## Arabidopsis thaliana At1g24610 ((thale cress) hypothetical protein)

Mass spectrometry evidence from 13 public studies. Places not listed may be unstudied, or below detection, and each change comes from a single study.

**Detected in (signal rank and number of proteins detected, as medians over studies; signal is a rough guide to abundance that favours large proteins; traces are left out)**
leaf  #1600 of 2800 (1 study)
rosette  #2100 of 3100 (2 studies, 1700 to 2600)
seedling  #3100 of 6200 (4 studies, 2600 to 4000)
shoot  #2500 of 3700 (1 study)
whole plant  #3000 of 4900 (3 studies, 2900 to 6800)
seed  #5000 of 7800 (1 study)

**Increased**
24 h white light vs 0 h (etiolated) [whole seedlings of Arabidopsis thaliana Col-0 grown 3 days in the dark]: 1.5x (n=3)
72 h white light vs 0 h (etiolated) [whole seedlings of Arabidopsis thaliana Col-0 grown 3 days in the dark]: 1.7x (n=3)
96 h white light vs 0 h (etiolated) [whole seedlings of Arabidopsis thaliana Col-0 grown 3 days in the dark]: 1.7x (n=3)

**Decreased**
carbon starvation vs control with carbon [Arabidopsis thaliana Col-0 plants]: 1.9x (n=4)
nitrogen starvation vs control with nitrogen [Arabidopsis thaliana Col-0 plants]: 2.5x (n=4)
carbon starvation vs control with carbon, in atg5 knockout [Arabidopsis thaliana plants]: 1.9x (n=4)
nitrogen starvation vs control with nitrogen, in atg5 knockout [Arabidopsis thaliana plants]: 3.6x (n=4); this study has 3 more such comparisons